## Sus scrofa COLEC12 (Collectin-12)

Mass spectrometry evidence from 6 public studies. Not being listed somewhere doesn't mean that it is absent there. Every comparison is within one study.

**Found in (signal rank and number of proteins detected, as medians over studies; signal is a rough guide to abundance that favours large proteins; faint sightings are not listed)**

  cerebrospinal fluid  #310 of 740 (1 study)
  lung  #1900 of 4600 (1 study)
  cecum  #1800 of 3500 (1 study)
  lung  #2600 of 6100 (1 study)
  proximal colon  #2300 of 3500 (1 study)
  longissimus dorsi muscle  #3200 of 5100 (1 study)
  endometrium  #3500 of 5100 (1 study)

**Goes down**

  6 months vs 0 months old, large-body Lijiang pigs [longissimus dorsi muscle of large-body Lijiang pigs]: quantified only in large 0 mo (n=3)